== NAE 19:0 ==

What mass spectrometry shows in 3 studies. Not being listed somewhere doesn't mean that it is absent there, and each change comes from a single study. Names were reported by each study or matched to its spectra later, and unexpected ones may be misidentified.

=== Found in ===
  HCT116 cells (Homo sapiens) [1 study]
  lung (Mus musculus) [1 study]
  liver (Mus musculus) [1 study]
  brain (Mus musculus) [1 study]

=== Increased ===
  outer layer of 3D spheroid vs 2D monolayer [human HCT 116 colon carcinoma cells]: 5.5x (n=4)